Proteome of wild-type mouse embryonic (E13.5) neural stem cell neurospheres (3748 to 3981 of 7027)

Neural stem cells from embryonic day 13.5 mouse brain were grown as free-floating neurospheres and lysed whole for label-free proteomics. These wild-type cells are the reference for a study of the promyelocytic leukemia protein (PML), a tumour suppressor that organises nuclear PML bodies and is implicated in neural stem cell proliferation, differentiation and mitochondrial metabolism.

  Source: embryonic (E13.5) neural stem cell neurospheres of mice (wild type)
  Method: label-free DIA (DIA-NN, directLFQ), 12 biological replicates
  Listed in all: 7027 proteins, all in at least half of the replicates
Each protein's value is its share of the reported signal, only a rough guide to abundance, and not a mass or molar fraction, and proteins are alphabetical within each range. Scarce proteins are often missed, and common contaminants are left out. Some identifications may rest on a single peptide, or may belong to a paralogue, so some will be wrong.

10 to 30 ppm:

| Gene name | Accession |
| --- | --- |
| Abcb8 | Q9CXJ4 |
| Abcc4 | E9Q236 |
| Acyp1 | P56376 |
| Akap1 | O08715 |
| Aktip | Q64362 |
| Alg9 | Q8VDI9 |
| Alkbh3 | Q8K1E6 |
| Anxa7 | Q07076 |
| Ap1s1 | P61967 |
| Apaf1 | O88879 |
| Arid1b | E9Q4N7 |
| Arih2 | Q9Z1K6 |
| Armh3 | Q6PD19 |
| Atad2 | Q8CDM1 |
| Baz1a | O88379 |
| Bcap29 | Q61334 |
| Bmal2 | Q2VPD4 |
| Bola1 | Q9D8S9 |
| Bri3bp | Q8BXV2 |
| Ca8 | P28651 |
| Cactin | Q9CS00 |
| Calcoco1 | Q8CGU1 |
| Capns1 | O88456 |
| Carnmt1 | Q80UY1 |
| Cd47 | Q61735 |
| Cdc34 | Q8CFI2 |
| Cds2 | Q99L43 |
| Cfap36 | Q8C6E0 |
| Cfap418 | Q3UJP5 |
| Chchd6 | Q91VN4 |
| Chlsn | Q9CXL3 |
| Chm | Q9QXG2 |
| Chmp2b | Q8BJF9 |
| Chst2 | Q80WV3 |
| Ciapin1 | Q8WTY4 |
| Clcn3 | P51791 |
| Clu | Q06890 |
| Cnrip1 | Q5M8N0 |
| Coq7 | P97478 |
| Cpq | Q9WVJ3 |
| Csnk1e | Q9JMK2 |
| Cstb | Q62426 |
| Cyp2j6 | O54750 |
| D8Ertd738e | Q8R1F0 |
| Dctn6 | Q9WUB4 |
| Dhrs13 | Q5SS80 |
| Dpf3 | P58269 |
| Dph1 | Q5NCQ5 |
| Dph5 | Q9CWQ0 |
| Edc3 | Q8K2D3 |
| Ehd4 | Q9EQP2 |
| Eif2ak2 | Q03963 |
| Endog | O08600 |
| Enpp5 | Q9EQG7 |
| Enpp6 | Q8BGN3 |
| Entpd5 | Q9WUZ9 |
| Erbb4 | Q61527 |
| Ercc2 | O08811 |
| Exosc9 | Q9JHI7 |
| Fahd2a | Q3TC72 |
| Fam20b | Q8VCS3 |
| Fbxo21 | Q8VDH1 |
| Fbxo30 | Q8BJL1 |
| Fbxo7 | Q3U7U3 |
| Fer | P70451 |
| Fgfr3 | Q61851 |
| Foxo3 | Q9WVH4 |
| Gabbr1 | Q9WV18 |
| Galnt16 | Q9JJ61 |
| Gatb | Q99JT1 |
| Gbp7 | Q91Z40 |
| Gcat | O88986 |
| Gcc2 | Q8CHG3 |
| Gnpda2 | Q9CRC9 |
| Golm2 | Q6P2L7 |
| Gopc | Q8BH60 |
| Gpalpp1 | Q69ZC8 |
| Gpr107 | Q8BUV8 |
| Gramd1a | Q8VEF1 |
| Gramd4 | Q8CB44 |
| Gria4 | Q9Z2W8 |
| Hagh | Q99KB8 |
| Heatr5a | Q5PRF0 |
| Herc2 | Q4U2R1 |
| Homer3 | Q99JP6 |
| Imp3 | Q921Y2 |
| Imp4 | Q8VHZ7 |
| Ints11 | Q9CWS4 |
| Irf2bp2 | E9Q1P8 |
| Itpr1/Itpr2 | P11881 |
| Jup | Q02257 |
| Kcnd2 | Q9Z0V2 |
| Kif22 | Q3V300 |
| Kif7 | B7ZNG0 |
| Klhdc2 | Q4G5Y1 |
| Kyat1 | Q8BTY1 |
| Lama1 | P19137 |
| Lamtor2 | Q9JHS3 |
| Lhpp | Q9D7I5 |
| Lims2/Lims1 | Q91XD2 |
| Lipa | Q9Z0M5 |
| Lrrc41 | Q8K1C9 |
| Lrrfip2 | Q91WK0 |
| Lsm12 | Q9D0R8 |
| Luzp1 | Q8R4U7 |
| Magi1 | Q6RHR9 |
| Maip1 | Q8BHE8 |
| Mapk15 | Q80Y86 |
| Maz | P56671 |
| Mboat2 | Q8R3I2 |
| Mdp1 | Q9D967 |
| Mepce | Q8K3A9 |
| Mettl9 | Q9EPL4 |
| Micos10 | Q7TNS2 |
| Minpp1 | Q9Z2L6 |
| Mlc1 | Q8VHK5 |
| Mrpl10 | Q3TBW2 |
| Mtco1 | P00397 |
| Mtif2 | Q91YJ5 |
| Mto1 | Q923Z3 |
| Myt1 | Q8CFC2 |
| Nck2 | O55033 |
| Nek6 | Q9ES70 |
| Nmnat1 | Q9EPA7 |
| Nsa2 | Q9CR47 |
| Nsd1 | O88491 |
| Nubp2 | Q9R061 |
| Ocrl | Q6NVF0 |
| Otud6b | Q8K2H2 |
| Paox | Q8C0L6 |
| Paqr4 | Q9JJE4 |
| Parg | O88622 |
| Parl | Q5XJY4 |
| Patl1 | Q3TC46 |
| Pbx1 | P41778 |
| Pdgfra | P26618 |
| Pex1 | Q5BL07 |
| Pex6 | Q99LC9 |
| Pgs1 | Q8BHF7 |
| Phc2 | Q9QWH1 |
| Phf14 | Q9D4H9 |
| Phf20l1 | Q8CCJ9 |
| Pik3c3 | Q6PF93 |
| Pikfyve | Q9Z1T6 |
| Pld3 | O35405 |
| Pmm2 | Q9Z2M7 |
| Polr1c | P52432 |
| Polr3f | Q921X6 |
| Ppan | Q91YU8 |
| Ppfia3 | P60469 |
| Ppox | P51175 |
| Ppp1r12c | Q3UMT1 |
| Prkacb | P68181 |
| Prkar1b/Prkar1a | P12849 |
| Prkci | Q62074 |
| Prrc1 | Q3UPH1 |
| Pten | O08586 |
| Ptpmt1 | Q66GT5 |
| Q9CYS6 | Q9CYS6 |
| Rab13 | Q9DD03 |
| Rab2b | P59279 |
| Rabgef1 | Q9JM13 |
| Rbms2 | Q8VC70 |
| Rcor1 | Q8CFE3 |
| Rcor2 | Q8C796 |
| Reep5 | Q60870 |
| Rgs7 | O54829 |
| Rint1 | Q8BZ36 |
| Riox1 | Q9JJF3 |
| Ripor1 | Q68FE6 |
| Rnaseh1 | O70338 |
| Rpap1 | Q80TE0 |
| Rpia | P47968 |
| Rpp40 | Q8R1F9 |
| Sap30bp | Q02614 |
| Sdf2l1 | Q9ESP1 |
| Sdf4 | Q61112 |
| Serpinb6 | Q60854 |
| Setd1a | E9PYH6 |
| Sh3gl2 | Q62420 |
| Slc15a2 | Q9ES07 |
| Slc25a24 | Q8BMD8 |
| Slc30a1 | Q60738 |
| Slc33a1 | Q99J27 |
| Slx9 | P58468 |
| Smad2 | Q62432 |
| Smyd5 | Q3TYX3 |
| Snca | O55042 |
| Snf8 | Q9CZ28 |
| Snrpc | Q62241 |
| Spg21 | Q9CQC8 |
| Sppl2a | Q9JJF9 |
| Spta1/Sptan1 | P08032 |
| Srgap1 | Q91Z69 |
| Stoml3 | Q6PE84 |
| Suox | Q8R086 |
| Surf6 | P70279 |
| Tab1 | Q8CF89 |
| Tapt1 | Q4VBD2 |
| Tbck | Q8BM85 |
| Tex264 | E9Q137 |
| Tle1/Tle4 | Q62440 |
| Tm7sf3 | Q9CRG1 |
| Tmem11 | Q8BK08 |
| Tomm22 | Q9CPQ3 |
| Tp53rkb | Q99PW4 |
| Trappc4 | Q9ES56 |
| Trip13 | Q3UA06 |
| Tstd3 | Q9D0B5 |
| Ttc4 | Q8R3H9 |
| Ttn | A2ASS6 |
| Tub | P50586 |
| Txndc17 | Q9CQM5 |
| Tyw1 | Q8BJM7 |
| Ube2e1/Ube2e3/Ube2e2 | P52482 |
| Ube2j1 | Q9JJZ4 |
| Ube2v2 | Q9D2M8 |
| Ublcp1 | Q8BGR9 |
| Uqcc2 | Q9CQY6 |
| Urb1 | Q571H0 |
| Urb2 | E9Q7L1 |
| Vldlr | P98156 |
| Vps8 | Q0P5W1 |
| Wdr13 | Q91V09 |
| Wdr19 | Q3UGF1 |
| Wdr91 | Q7TMQ7 |
| Yeats4 | Q9CR11 |
| Zc3h13 | E9Q784 |
| Zfp229 | E9PWT2 |
| Zfp37 | P17141 |
| Znf219 | Q6IQX8 |
| Znf281 | Q99LI5 |
| Znf609 | Q8BZ47 |
| Znf687 | Q9D2D7 |